== Small ribosomal subunit protein bS6 (rpsF), Vibrio cholerae ==

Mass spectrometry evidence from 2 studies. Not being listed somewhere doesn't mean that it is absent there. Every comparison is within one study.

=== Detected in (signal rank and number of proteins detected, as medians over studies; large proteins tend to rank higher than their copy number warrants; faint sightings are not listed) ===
cultured cells	rank 43 of 2200 (1 study)

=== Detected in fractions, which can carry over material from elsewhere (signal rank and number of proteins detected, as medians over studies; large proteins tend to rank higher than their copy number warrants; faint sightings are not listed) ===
cultured cells, membranes	rank 220 of 1700 (1 study)

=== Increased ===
luxO and hapR double knockout vs luxO knockout — Vibrio cholerae cells — 1.5-fold (n=4)

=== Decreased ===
rpoN knockout vs wild type — Vibrio cholerae cells — 1.5-fold (n=4)
luxO knockout vs wild type — Vibrio cholerae cells — 1.4-fold (n=4)